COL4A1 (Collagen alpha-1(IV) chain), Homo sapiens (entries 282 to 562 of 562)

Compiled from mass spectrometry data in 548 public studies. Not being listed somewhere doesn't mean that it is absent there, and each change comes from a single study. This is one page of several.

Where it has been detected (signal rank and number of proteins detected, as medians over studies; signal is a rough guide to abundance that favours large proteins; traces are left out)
* NCI-H1568 cells [no. 3900 of 7200 (1 study)]
* neural progenitor cells [no. 4100 of 7500 (2 studies, 3900 to 4300)]
* OV81.2 cells [no. 4000 of 7200 (1 study)]
* neural stem cells [no. 4400 of 8400 (2 studies, 3100 to 5700)]
* DKFZ-BT66 cells [no. 3700 of 5700 (1 study)]
* PC-3 cells [no. 4600 of 9000 (1 study)]
* bone marrow mesenchymal stem cells [no. 3600 of 5500 (2 studies, 2600 to 4600)]
* RD cells [no. 4300 of 7700 (2 studies, 1800 to 6800)]
* HFF-1 cells [no. 3800 of 6000 (2 studies, 1700 to 6000)]
* Merkel cell carcinoma xenograft tumor (Homo sapiens with Mus musculus) [no. 5100 of 11000 (1 study)]
* OECM-1 cells [no. 4100 of 6700 (1 study)]
* HEK293 cells [no. 4400 of 7700 (6 studies, 3500 to 6000)]
* SNU-423 cells [no. 4200 of 6600 (1 study)]
* HFFF-TERT fibroblasts (Homo sapiens with Human betaherpesvirus 5) [no. 4600 of 7800 (1 study)]
* osteoblasts [no. 4400 of 7100 (1 study)]
* glioma stem cells [no. 4900 of 8500 (2 studies, 4200 to 5600)]
* A-498 cells [no. 4600 of 7400 (1 study)]
* valve interstitial cells [no. 4700 of 7600 (1 study)]
* HMC3 cells [no. 4900 of 8200 (1 study)]
* HFFF-TERT fibroblasts (Homo sapiens with human cytomegalovirus) [no. 4700 of 7300 (1 study)]
* N/TERT-1 keratinocytes [no. 4700 of 6900 (1 study)]
* 1BR3-hTERT cells [no. 5000 of 7400 (1 study)]
* fibroblasts (Homo sapiens with Murine respirovirus) [no. 5000 of 7300 (1 study)]
* embryonic stem cells [no. 5500 of 9000 (1 study)]
* HCT116 cells [no. 5700 of 9000 (1 study)]
* Flp-In T-REx 293 cells [no. 5600 of 8300 (1 study)]

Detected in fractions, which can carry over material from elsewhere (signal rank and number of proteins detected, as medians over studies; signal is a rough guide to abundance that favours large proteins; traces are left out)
* kidney tubulointerstitium, extracellular matrix-enriched fraction [no. 6 of 1500 (1 study)]
* cerebral cortex, microvessels [no. 12 of 6100 (1 study)]
* lung scaffold, decellularized extracellular matrix [no. 8 of 480 (1 study)]
* glomerulus, extracellular matrix-enriched fraction [no. 12 of 1100 (1 study)]
* prefrontal cortex, extracellular matrix [no. 8 of 350 (1 study)]
* adipocytes, culture medium [no. 18 of 1600 (1 study)]
* hippocampus, extracellular matrix [no. 12 of 500 (1 study)]
* cerebellum, extracellular matrix [no. 11 of 390 (1 study)]
* stem cells from human exfoliated deciduous teeth, culture medium [no. 29 of 2100 (1 study)]
* cardiac fibroblasts, culture medium [no. 10 of 160 (1 study)]
* brain tumor, extracellular matrix [no. 18 of 340 (1 study)]
* blood vessel organoids, secretome [no. 26 of 510 (1 study)]
* kidney tubulointerstitium, cellular fraction [no. 52 of 2000 (1 study)]
* RL95-2 cells, extracellular vesicles [no. 45 of 1400 (1 study)]
* endometrial tumor, extracellular vesicles [no. 40 of 900 (1 study)]
* 1411H cells, culture medium [no. 42 of 990 (1 study)]
* lung, extracellular matrix [no. 24 of 320 (1 study)]
* RPE-1 cells, cell-derived extracellular matrix [no. 49 of 1200 (1 study)]
* HUVEC, extracellular matrix deposit [no. 60 of 1700 (1 study)]
* palmar fascia, decellularized extracellular matrix [no. 32 of 430 (1 study)]
* lung, insoluble fraction [no. 86 of 1400 (1 study)]
* bone marrow mesenchymal stromal cells, culture medium [no. 82 of 1100 (2 studies, 49 to 120)]
* engineered vascular tissue, ECM-enriched extract (guanidine) [no. 220 of 7800 (1 study)]
* IMR-90 cells, culture medium [no. 42 of 270 (1 study)]
* adipocytes, mitochondria [no. 120 of 2000 (1 study)]
* lung, extracellular vesicles [no. 120 of 1800 (1 study)]
* mesenchymal stem cells, culture medium [no. 87 of 950 (1 study)]
* U2OS cells, SDS-insoluble fraction [no. 96 of 1000 (1 study)]
* endometrial stromal cells, culture medium [no. 78 of 620 (1 study)]
* fibroblasts, culture medium [no. 98 of 970 (2 studies, 92 to 100)]
* parietal cortex, extracellular matrix [no. 77 of 590 (1 study)]
* cardiac progenitor cells, extracellular vesicles [no. 120 of 1100 (1 study)]
* cerebral cortex, insoluble fraction [no. 130 of 1200 (1 study)]
* placenta, extracellular matrix [no. 130 of 1100 (1 study)]
* cingulate gyrus, sarkosyl-insoluble fraction [no. 130 of 1100 (1 study)]
* vascular smooth muscle cells, extracellular matrix [no. 89 of 480 (1 study)]
* adipose-derived mesenchymal stem cells, culture medium [no. 77 of 270 (1 study)]
* bone marrow mesenchymal stem cells, culture medium [no. 140 of 870 (1 study)]
* spinal cord, insoluble fraction [no. 130 of 690 (1 study)]
* dental pulp stem cells, culture medium [no. 250 of 2300 (1 study)]
* HEK293 cells, culture medium [no. 280 of 2500 (1 study)]
* cancer-associated fibroblasts, culture medium [no. 400 of 4100 (1 study)]
* amniotic mesenchymal stem cells, culture medium [no. 200 of 970 (1 study)]
* aorta, whole extract [no. 230 of 1200 (1 study)]
* dermis, salt-extractable matrix [no. 170 of 640 (1 study)]
* iPSC-derived astrocytes, culture medium [no. 390 of 3100 (1 study)]
* RPE1 cells, DNA-protein cross-links [no. 360 of 2200 (1 study)]
* frontal cortex, extracellular matrix [no. 230 of 900 (1 study)]
* Expi293F cells, extracellular vesicles [no. 420 of 2900 (1 study)]
* T24 cells, extracellular matrix [no. 230 of 880 (1 study)]
* aortic valve, core matrisome extract [no. 210 of 740 (1 study)]
* lung fibroblasts, extracellular matrix [no. 230 of 850 (1 study)]
* Man-13 embryonic stem cells, culture medium [no. 380 of 2300 (1 study)]
* WI-26 fibroblasts, culture medium [no. 360 of 2000 (1 study)]
* A549 cells, culture medium [no. 450 of 2900 (2 studies, 270 to 620)]
* urine, extracellular vesicles [no. 450 of 2800 (2 studies, 420 to 480)]
* JEG-3 cells, extracellular vesicles [no. 350 of 1600 (1 study)]
* HUVEC, culture medium [no. 490 of 3100 (1 study)]
* keratinocytes, culture medium [no. 300 of 1200 (1 study)]
* iPSC-derived cardiomyocytes, culture medium [no. 360 of 1500 (1 study)]
* JEG-3 cells, extracellular vesicles (Homo sapiens with Zika virus) [no. 380 of 1600 (1 study)]
* liver, RIPA-insoluble fraction [no. 430 of 1600 (1 study)]
* brain microvessels, microvessels [no. 450 of 1600 (1 study)]
* pancreatic stellate cells, culture medium [no. 520 of 2100 (1 study)]
* kidney organoids, extracellular matrix [no. 680 of 3500 (1 study)]
* aorta, anion exchange late peak [no. 490 of 1700 (1 study)]
* HNSCC cell lines, culture medium [no. 660 of 3000 (1 study)]
* glomerulus, cellular fraction [no. 580 of 2300 (1 study)]
* aorta, heparin cation exchange peak [no. 540 of 1900 (1 study)]
* lung, soluble fraction [no. 620 of 2300 (1 study)]
* iPSC-derived cardiac fibroblast matrix, decellularized extracellular matrix [no. 1000 of 5700 (1 study)]
* glioblastoma cells, culture medium [no. 680 of 2400 (1 study)]
* white matter, extracellular vesicles [no. 840 of 3500 (1 study)]
* NCI-H358 cells in decellularized lung scaffold, extracellular matrix extract (Homo sapiens with Rattus norvegicus) [no. 840 of 3000 (1 study)]
* engineered vascular tissue, soluble extract [no. 1400 of 8100 (1 study)]
* glioblastoma cells, mitochondria-associated membranes [no. 2200 of 7500 (1 study)]

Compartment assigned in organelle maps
* endoplasmic reticulum (UniProt gives secreted and extracellular space) [MRC-5 cells, HFFF2 cells, HEK293 cells]

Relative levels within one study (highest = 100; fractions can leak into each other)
* endometrium cancer cell lines 100, biliary tract cancer cell lines 96, central nervous system cancer cell lines 65, bone cancer cell lines 63, down to haematopoietic and lymphoid cancer cell lines 5
* MDA-MB-157 cells 100, CAL-51 cells 59, HCC1143 cells 22, BT-20 cells 21, down to MCF7 cells 11
* BT-549 cells 100, MDA-MB-231 cells 71, HCC1937 cells 63, MDA-MB-468 cells 54, down to HCC2157 cells 46
* hepatic stellate cells 100, liver sinusoidal endothelial cells 90, Kupffer cells 4, hepatocytes 1
* embryoid bodies 100, foreskin fibroblasts 87, embryonic stem cells 44
* iPSC-derived endothelial cells 100, HUVEC 12, induced pluripotent stem cells 4
* white adipose tissue 100, stromal vascular fraction 3, adipocytes 2
* RPE1 cells 100, U2OS cells 82, HEK293T cells 14, HCT116 cells 3
* SNU-182 cells 100, HuH-6 cells 21, HLF cells 17, PH5CH hepatocytes 14, down to HuH-1 cells 1
* cancer-associated fibroblasts culture medium 100, lung cancer cell lines culture medium 33, colorectal cancer cell lines culture medium 32, pancreatic cancer cell lines culture medium 27
* SNU-182 cells 100, PH5CM-LTb1 cells 22, Huh-6 cells 21, HLF cells 17, down to HuH-1 cells 1
* NCI-H1437 cells culture medium 100, NCI-H23 cells culture medium 18
* astrocytes 100, GIN31 cells 58, GIN8 cells 51
* gastric tumor stroma 100, gastric tumor tissue immune cells 15, gastric tumor tissue 6
* fractions of aorta: whole extract 100, anion exchange early peak 18, anion exchange late peak 15
* fractions of aorta: whole extract 100, heparin cation exchange peak 19, anion exchange late peak 15
* fractions of MDA-MB-231 cells: large extracellular vesicles 100, small extracellular vesicles 25, motile vesicles 15, blebbisomes 3

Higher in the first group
* osteogenic induction for 14 days vs growth medium (day 0), mock control cells, in human ASC/TERT1 adipose-derived mesenchymal stem cells carrying an empty vector: 10x (n=3)
* osteogenic induction for 14 days vs growth medium (day 0), control shRNA cells, in human ASC/TERT1 adipose-derived mesenchymal stem cells carrying a control shRNA vector: 5.2x (n=3)
* adipogenic differentiation (14 days) vs undifferentiated, in human bone marrow-derived mesenchymal stromal cells expanded in culture: 6.1x (n=5)
* BT-549 triple-negative breast cancer cells vs non-tumorigenic MCF-10A cells, in human BT-549 breast cancer cells vs human MCF-10A breast epithelial cells: 4.4x (n=9)
* oral squamous cell carcinoma vs normal-looking adjacent mucosa, in buccal mucosa tissue of human patients: 6.5x (n=4)
* colorectal cancer vs adenoma, in colorectal carcinoma tissue vs colorectal adenoma tissue: 1.5x (n=30)
* wild-type anastellin (30 µM, 24 h) vs untreated, in conditioned basal media from primary human coronary artery smooth muscle cells: 4.5x (n=3)
* L37AY40A mutant anastellin (30 µM, 24 h) vs untreated, in conditioned basal media from primary human coronary artery smooth muscle cells: 4.2x (n=3)
* Torin vs DMSO, in cultured human cells (FamC set): 1.3x (n=4)
* Torin plus CK2 inhibitor vs Torin alone, in cultured human cells (FamC set): 2x (n=4)
* Torin vs DMSO, in cultured human cells (FamB set): 1.5x (n=4)
* Torin plus CK2 inhibitor vs Torin alone, in cultured human cells (FamB set): 1.6x (n=4)
* doxycycline-induced anti-PRSS35 shRNA vs anti-PRSS35 shRNA without doxycycline (DMSO), in extracellular matrix purified from cultured human dermal fibroblasts with inducible shRNA, treated with sorbitol: 3.5x (n=3)
* embryoid body differentiation vs undifferentiated stem cells, in embryoid bodies differentiated from human H9 embryonic stem cells vs human H9 embryonic stem cells: 2.1x (n=3)
* Alzheimer's disease (Braak 4-6) vs non-demented controls (Braak 0-3), in frontal cortex tissue homogenates from human donors: 1.8x (n=30)
* gefitinib-resistant HCC827/GR vs parental HCC827, in human HCC827 lung adenocarcinoma cells: 4.8x (n=3)
* chronic heat stress 39 °C for 4 days vs 37 °C, wild type, in human HEK293T cells: 1.7x (n=3)
* chronic heat stress 39 °C for 4 days vs 37 °C, Hsp90α knockout, in human HEK293T cells: 1.7x (n=3)
* LYN knockout vs wild type, in secreted proteins in serum-free conditioned medium of human HS-5 bone marrow stromal cells: 10x (n=3)
* miR-940 overexpression vs control pre-miR transfection, in human HT-1080 fibrosarcoma cells: 1.8x (n=4)
* RSL3 vs vehicle (DMSO), in human HT-1080 fibrosarcoma cells: 1.5x (n=3)
* ionizing radiation-induced senescence vs proliferating cells, in human hTERT RPE-1 retinal pigment epithelial cells: 5.6x (n=4)
* DMAG-17 (3 days) vs untreated, in proliferative early-passage human IMR90 lung fibroblasts: 1.7x (n=3)
* induced hepatocytes vs iPSCs, both control, in induced hepatocytes differentiated from human iPSCs in culture vs human induced pluripotent stem cells: 9.9x (n=5)
* pro-fibrotic conditions (no bFGF, higher seeding density) vs control (bFGF), in decellularized extracellular matrix deposited by iPSC-derived cardiac fibroblasts: 5.4x (n=3)
* day 60 vs day 5 of maturation, wild type, in human iPSC-derived cardiomyocytes: 19x (n=3)
* day 60 vs day 5 of maturation, cTnC D65A mutant, in human iPSC-derived cardiomyocytes: 29x (n=3)
* iPSC-derived endothelial cells (day 21) vs undifferentiated iPSCs, in human iPSC-derived endothelial cells vs human induced pluripotent stem cells: 24x (n=3)
* day 17 of differentiation vs day 0, in human induced pluripotent stem cells differentiated into keratinocytes in culture: 14x (n=5)
* day 3 of neuronal differentiation vs undifferentiated iPSCs, in human KOLF2.1J iPSCs differentiated into neurons in culture: 1.9x (n=5)
* day 4 of differentiation vs day 0 iPSCs, in human Ff-I01 iPSCs differentiated into hepatocyte-like cells in 2D culture: 3.2x (n=2)
* day 7 of differentiation vs day 0 iPSCs, in human Ff-I01 iPSCs differentiated into hepatocyte-like cells in 2D culture: 1.6x (n=3)
* day 9 of differentiation vs day 0 iPSCs, in human Ff-I01 iPSCs differentiated into hepatocyte-like cells in 2D culture: 8.4x (n=3)
* day 11 of differentiation vs day 0 iPSCs, in human Ff-I01 iPSCs differentiated into hepatocyte-like cells in 2D culture: 27x (n=3); this study has 3 more such comparisons
* TGF-β1 (48 h) vs untreated, in culture medium of human kidney PDGFRβ+ mesenchymal cells: 2.5x (n=3)
* TGF-β1 (72 h) vs untreated, in culture medium of human kidney PDGFRβ+ mesenchymal cells: 2.6x (n=3)
* TGF-β1 (96 h) vs untreated, in culture medium of human kidney PDGFRβ+ mesenchymal cells: 2.2x (n=3)
* aortic valve stenosis vs mitral valve regurgitation, in left ventricular myocardial tissue of human adults: 2.2x (n=17)
* hepatocellular carcinoma tumor vs adjacent non-tumor tissue, in liver tissue from patients with hepatocellular carcinoma: 2.3x (n=124)
* severe alcohol-related hepatitis vs healthy liver, in RIPA-soluble protein fraction of human liver tissue: 27x (n=11)
* alcohol-related cirrhosis vs healthy liver, in RIPA-soluble protein fraction of human liver tissue: 8.4x (n=11)
* severe alcohol-related hepatitis vs alcohol-related cirrhosis, in RIPA-soluble protein fraction of human liver tissue: 3.3x (n=12)
* severe alcohol-related hepatitis vs healthy liver, in RIPA-insoluble protein fraction of human liver tissue: 4.3x (n=11)
* MALAT1 knockdown vs negative control, in human LM3 hepatocellular carcinoma cells: 1.8x (n=3)
* TGFb vs serum-free medium alone, in human LX2 hepatic stellate cells: 1.9x (n=3)
* TGF-β1 vs untreated, in human LX-2 hepatic stellate cell line lysates: 1.6x (n=6)
* TGF-β1 vs untreated, in conditioned medium of human LX-2 hepatic stellate cell line: 3.1x (n=4)
* cisplatin-resistant vs cisplatin-sensitive, in human MDA-MB-231 triple-negative breast cancer cells: 1.9x (n=3)
* palbociclib (7 days) vs DMSO, in serum-containing medium, in human MDA-MB-231 breast cancer cells: 1.7x (n=2)
* palbociclib (7 days) vs DMSO, serum-free medium for the last 24 h, in human MDA-MB-231 breast cancer cells: 1.9x (n=3)
* IGF1 supplementation vs none, day 7 of differentiation, in primary human myotubes differentiated in culture from skeletal muscle myoblasts in serum-free medium: 2.4x (n=4)
* IGF1 supplementation vs none, day 8 of differentiation, in primary human myotubes differentiated in culture from skeletal muscle myoblasts in serum-free medium: 2x (n=4)
* IGF1 supplementation vs none, day 9 of differentiation, in primary human myotubes differentiated in culture from skeletal muscle myoblasts in serum-free medium: 2.1x (n=4)
* day 10 vs day 1 of differentiation, with IGF1, in primary human myotubes differentiated in culture from skeletal muscle myoblasts in serum-free medium: 2.3x (n=4)
* IL-1β priming vs unprimed, in conditioned medium of placenta-derived mesenchymal stromal cells from human donors: 2.1x (n=3)
* olaparib plus abiraterone vs olaparib alone (24 h), in patient-derived organoids from metastatic prostate cancer (line B110L): 1.7x (n=2)
* day 3 vs day 0 of neuronal induction, 3D culture, in human ReNcell neural stem cells differentiated into neurons: 1.5x (n=2)
* day 8 vs day 0 of neuronal induction, 3D culture, in human ReNcell neural stem cells differentiated into neurons: 1.9x (n=2)
* day 18 vs day 0 of neuronal induction, 3D culture, in human ReNcell neural stem cells differentiated into neurons: 2.6x (n=2)
* palbociclib 6 days vs 2 days, in human RPE1 cells arrested in G1 with palbociclib: 1.7x (n=3)
* palbociclib alone (enlarged) vs palbociclib plus Torin1 for 6 days, in human RPE1 cells arrested in G1 with palbociclib: 1.9x (n=3)
* 3D culture vs 2D culture, in human SK-HEP-1 hepatocellular carcinoma cells: 4.7x (n=4)
* leiomyosarcoma vs undifferentiated pleomorphic sarcoma, in formalin-fixed paraffin-embedded soft tissue sarcoma tumours from patients: 2.2x (n=10)
* sham-irradiated cultures at 7 days vs 1 day, in 3D aggregates of human embryonic stem cell-derived cardiomyocytes (H9 line), 60 days old: 2.8x (n=5)
* FB23-2 (8 µM, 24 h) vs DMSO, in patient-derived SU-DIPGXIII diffuse midline glioma cells: 6.3x (n=3)
* Sertoli cell only syndrome vs obstructive azoospermia with normal spermatogenesis, in formalin-fixed paraffin-embedded testis biopsies from men with azoospermia: 1.6x (n=9)
* PMA-differentiated M0 macrophages vs undifferentiated THP-1 monocytes, in PMA-differentiated human THP-1 macrophages vs human THP-1 cells: quantified only in M0 (n=3)
* laminar shear stress vs static, in human umbilical vein endothelial cells (HUVEC) cultured under flow or static conditions: 3.2x (n=4)
* oscillatory shear stress vs static, in human umbilical vein endothelial cells (HUVEC) cultured under flow or static conditions: 3.8x (n=4)
* aging vs control, in human WI-38 fibroblast cells: 2.9x

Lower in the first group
* CR-1-31-B (10 nM, 36 h) vs DMSO, in human A375 melanoma cells: 2x (n=4)
* BRAF-inhibitor-resistant A375R vs parental A375, both DMSO-treated, in BRAF-inhibitor-resistant human A375R melanoma cells selected with PLX4032 vs human A375 melanoma cells: 1.6x (n=4)
* adrenocortical tumour vs normal adrenal tissue, in adrenal gland tissue from children: 1.7x (n=32)
* 50 µM morphine (24 h) vs untreated, in extracellular vesicles released by primary human brain microvascular endothelial cells grown in culture: 1.7x (n=3)
* triple-negative breast tumor vs matched adjacent non-tumor tissue, in surgically resected breast tissue from patients with triple-negative breast cancer: 4.4x (n=9)
* complicated lesion vs atheromatous plaque, in human carotid artery tissue: quantified only in Atheroma (n=5)
* development group (neonates and infants) vs children and adults, in brain microvessels isolated from post-mortem human cortex: 1.6x (n=10)
* 14 days of differentiation (PBS) vs undifferentiated, in human neural stem cells differentiated in culture for 14 days vs human neural stem cells in culture: 1.7x (n=3)
* 30 days of differentiation vs undifferentiated stem cells, in human neocortex-derived neuroepithelial stem cell cultures: 5.9x (n=3)
* 60 days of differentiation vs undifferentiated stem cells, in human neocortex-derived neuroepithelial stem cell cultures: 8.3x (n=3)
* 90 days of differentiation vs undifferentiated stem cells, in human neocortex-derived neuroepithelial stem cell cultures: 20x (n=3)
* 120 days of differentiation vs undifferentiated stem cells, in human neocortex-derived neuroepithelial stem cell cultures: 7.8x (n=2)
* neoplastic parenchyma vs histologically healthy acinar parenchyma, in microdissected parenchymal regions of pancreas from pancreatic ductal adenocarcinoma patients: 6.7x (n=9)
* invasive carcinoma vs FOXJ1-negative epithelium, in laser-microdissected epithelial cells from human fallopian tube lesions and high-grade serous carcinoma: 2x (n=6)
* 5 µM FRB44 vs untreated, in patient-derived GNS166 glioma stem cells cultured as adherent neural stem cell cultures: 1.7x (n=4)
* 5 µM FRB56 vs untreated, in patient-derived GNS166 glioma stem cells cultured as adherent neural stem cell cultures: 2.2x (n=4)
* hypoxia (1% O2, 1 week) vs normoxia (21% O2), in human HEK293 wild-type cells: 2x (n=3)
* elesclomol with CuCl2 vs vehicle (DMSO), in human HT-1080 fibrosarcoma cells: 1.5x (n=3)
* NCGC-6782 (1 µM, 24 h) vs DMSO, in human HT-1080 cells: 2.6x (n=4)
* serum starvation (0.01% FBS, 1 day) vs complete medium, in proliferative early-passage human IMR90 lung fibroblasts: 1.5x (n=3)
* hydrogen peroxide (2 h, lysed 24 h later) vs untreated, in proliferative early-passage human IMR90 lung fibroblasts: 2.2x (n=3)
* day 7 of neuronal induction vs undifferentiated iPSCs, in human iPSC-derived cells carrying doxycycline-inducible NGN2, cultured feeder-free: quantified only in iPSC (n=3)
* day 14 of neuronal induction vs undifferentiated iPSCs, in human iPSC-derived cells carrying doxycycline-inducible NGN2, cultured feeder-free: quantified only in iPSC (n=3)
* iPSC 201B7 vs parental dermal fibroblasts, in human induced pluripotent stem cells 201B7 vs human dermal fibroblasts HDF1388 in culture: 7.4x (n=3)
* passage 0 vs day 17 of differentiation, in human induced pluripotent stem cells differentiated into keratinocytes in culture: 2.5x (n=5)
* 1000 nM PTN vs untreated, in human iPSC-derived microglia-like cells: 1.7x (n=4)
* day 7 of neuronal differentiation vs undifferentiated iPSCs, in human KOLF2.1J iPSCs differentiated into neurons in culture: 15x (n=5)
* day 14 of neuronal differentiation vs undifferentiated iPSCs, in human KOLF2.1J iPSCs differentiated into neurons in culture: quantified only in day 0 (n=5)
* day 21 of neuronal differentiation vs undifferentiated iPSCs, in human KOLF2.1J iPSCs differentiated into neurons in culture: quantified only in day 0 (n=5)
* day 28 of neuronal differentiation vs undifferentiated iPSCs, in human KOLF2.1J iPSCs differentiated into neurons in culture: quantified only in day 0 (n=5)
* chromophobe renal cell carcinoma tumour vs adjacent healthy kidney tissue, in adjacent non-tumour kidney tissue from patients with chromophobe renal cell carcinoma: 3.9x (n=10)
* lymphocyte-rich hepatocellular carcinoma vs adjacent normal tissue, in formalin-fixed paraffin-embedded liver tissue from patients with hepatocellular carcinoma: 1.8x (n=13)
* idiopathic pulmonary fibrosis vs control, in lung tissue biopsies from adult patients: 1.7x (n=11)
* lung adenocarcinoma vs matched adjacent normal lung, in surgically resected lung tissue from lung adenocarcinoma patients: 1.8x (n=22)
* A-83-01 vs no inhibitor, both with TGFb, in human LX2 hepatic stellate cells: 1.9x (n=3)
* 25% cell-free amniotic fluid vs none, both with TGFb, in human LX2 hepatic stellate cells: 2.4x (n=3)
* palbociclib (7 days) vs DMSO, in serum-free culture medium of human MDA-MB-231 breast cancer cells: 1.6x (n=3)
* MDA-MB-231 triple-negative breast cancer cells vs non-tumorigenic MCF-10A cells, in human MDA-MB-231 breast cancer cells vs human MCF-10A breast epithelial cells: 1.8x (n=9)
* PMA (96 h) vs untreated, in human MO3.13 oligodendroglial cell line: 1.7x (n=3)
* baicalein vs control, both stimulated with TGF-β1, in human MRC-5 lung fibroblast cells: 1.9x (n=3)
* IFN-γ (48 h) vs no IFN-γ, both with negative control siRNA, in human NCI-H1944 lung adenocarcinoma cells: 1.4x (n=3)
* day 59 duct-like organoids vs day 13 pancreatic progenitors, in pancreatic cells differentiated in vitro from human embryonic stem cell line HUES8: 1.4x (n=3)
* SHP099 vs DMSO, in conditioned medium of human pancreatic stellate cells: 2.2x (n=3)
* olaparib plus abiraterone (24 h) vs untreated, in patient-derived organoids from metastatic prostate cancer (line B110L): 1.6x (n=2)
* hypoxia (1% O2, 24 h) vs normoxia (20% O2, 24 h), in primary proximal tubular epithelial cells cultured from human kidney: 1.9x (n=3)
* STAU1 knockdown vs control, in human RD embryonal rhabdomyosarcoma cells: 2.3x (n=3)
* 48 h after enzymatic dissociation vs undissociated monolayer, in human induced pluripotent stem cell-derived retinal pigment epithelium monolayers: 1.4x (n=3)
* 10 µM TBBPA vs DMSO (8 days), in in vitro differentiated human SGBS adipocytes: 3.2x (n=4)
* 10 µM TCBPA vs DMSO (8 days), in in vitro differentiated human SGBS adipocytes: 2.5x (n=4)
* differentiation for 10 days vs undifferentiated, wild type, in human SH-SY5Y neuroblastoma cells: 1.5x (n=3)
* 7 days after wounding vs 1 day after wounding, in full-thickness skin biopsies from leg wounds of healthy older adults: 1.3x (n=14)
* periprosthetic joint infection vs non-infectious arthroplasty failure, in sonicate fluid from arthroplasty components removed at revision surgery from people: 2.6x (n=24)
* 2% DMSO vs N2B27 medium without DMSO, in human naive pluripotent stem cells differentiated in 2D culture toward trophectoderm: 1.9x
* temozolomide for 6 days vs untreated, in human U251 glioblastoma cells under continuous temozolomide treatment: 2.1x (n=5)

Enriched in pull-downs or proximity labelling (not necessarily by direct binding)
* AHA-labeled newly synthesized protein enrichment vs methionine-only negative control, both untreated, in newly synthesized proteins enriched by click chemistry from culture medium of human A375 melanoma cells: quantified only in AHA control (n=4)
* nanoparticle set A enrichment vs no nanoparticles, in human cerebrospinal fluid peptides in the flow-through of mixed-mode anion exchange glycopeptide enrichment: 7.1x (n=2)
* guanidine-extracted ECM-enriched fraction vs tissue lysis buffer soluble fraction, in engineered vascular tissues (fibrin-based 3D hydrogels) from primary human aortic smooth muscle cells, deglycosylated: 8x (n=7)
* IQGAP3 promoter region 1 DNA pull-down vs control pull-down, in biotinylated DNA pull-downs from nuclear extracts of human glioblastoma stem cells: 8.8x (n=2)
* IQGAP3 promoter region 2 DNA pull-down vs control pull-down, in biotinylated DNA pull-downs from nuclear extracts of human glioblastoma stem cells: 8.1x (n=2)

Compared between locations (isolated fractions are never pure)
* primary adipocytes vs stromal vascular fraction, in Homo sapiens: 2x lower (n=7)
* amniotic mesenchymal stem cell medium vs amniotic epithelial cell medium, in Homo sapiens culture medium: 7.1x higher (n=3)
* anion exchange late peak vs protein extract, in guanidine-HCl extracts of thoracic aortic aneurysm tissue from patients: 5.8x lower (n=3)
* anion exchange early peak vs protein extract, in guanidine-HCl extracts of thoracic aortic aneurysm tissue from patients: 5.4x lower (n=3)
* heparin cation exchange peak vs protein extract, in guanidine-HCl extracts of thoracic aortic aneurysm tissue from patients: 5.1x lower (n=4)
* CAF secretome vs colorectal cancer cell secretome, in Homo sapiens culture medium: 3.1x higher (n=9)
* P1 subpopulation vs unfractionated bulk sEVs, in Homo sapiens cardiac progenitor cells extracellular vesicles: 4.7x lower (n=4)
* P3 subpopulation vs unfractionated bulk sEVs, in Homo sapiens cardiac progenitor cells extracellular vesicles: 2.7x higher (n=4)
* P1 vs P2 subpopulation, in small extracellular vesicles from human cardiac progenitor cell cultures, SEC-separated: 4.9x lower (n=4)
* P3 vs P2 subpopulation, in small extracellular vesicles from human cardiac progenitor cell cultures, SEC-separated: 2.2x higher (n=4)
* artery vs adjacent parenchyma, non-demented control, in Homo sapiens: 18x higher (n=4)
* isolated cerebral vessels vs bulk cortical tissue, in cortical brain tissue of healthy adult humans: 7.6x higher (n=4)
* extracellular vesicles vs input CSF, in Homo sapiens cerebrospinal fluid: 2.6x higher (n=2, technical repeats)
* cultured fibroblasts vs cultured keratinocytes, in Homo sapiens: 10x higher (n=5)
* epithelium overlying fibroblastic foci vs IPF alveoli, in laser-capture microdissected formalin-fixed lung tissue from humans: 5.1x lower (n=11)
* FOXJ1-positive vs FOXJ1-negative epithelium, in laser-microdissected epithelial cells from human fallopian tube lesions and high-grade serous carcinoma: 2x lower (n=25)
* fibroblastic foci vs IPF alveoli, in laser-capture microdissected formalin-fixed lung tissue from humans: 1.8x higher (n=12)
* foreskin fibroblasts vs H9 embryonic stem cells, in Homo sapiens: 1.9x higher (n=3)
* foreskin fibroblasts vs HS980 embryonic stem cells, in Homo sapiens: 1.8x higher (n=3)
* tumor cell regions vs cancer-associated fibroblast regions, in Homo sapiens: 17x lower (n=3)
* immortalized HCMEC/D3 cells vs primary HBMVEC, in Homo sapiens: 1.9x lower (n=3)
* hepatic stellate cells vs hepatocytes, in Homo sapiens: 120x higher (n=3)
* HUVECs vs iPSCs, in Homo sapiens: 2.9x higher (n=3)
* hiPS cells vs HEK293 cells, both carrying inducible KRAB-dCas9, in Homo sapiens: 5.3x lower (n=3)
* liver sinusoidal endothelial cells vs hepatocytes, in Homo sapiens: 100x higher (n=3)
* blood vessels vs alveoli, in laser-microdissected formalin-fixed paraffin-embedded lung sections from people with idiopathic pulmonary fibrosis: 10x higher (n=3)
* MoVes vs small EVs, in extracellular vesicles from human MDA-MB-231 breast cancer cells: 1.7x lower (n=3)
* tumor cell compartment vs stroma compartment, primary tumor, in Homo sapiens: 22x lower (n=12)
* fibroblast-like synoviocytes vs mesenchymal stromal cells, in Homo sapiens: 160x lower (n=5)
* extracellular vesicles vs whole cell lysate, in Homo sapiens trophectoderm stem cells: quantified only in EVs (n=6)
* whole adipose tissue vs stromal vascular fraction, in Homo sapiens: 26x higher (n=7)

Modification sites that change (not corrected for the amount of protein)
* S656 phosphorylation (P02462): 10% serum (10 min) vs untreated, in human cardiac myocytes (HCM) in culture: 4.2x higher (n=4)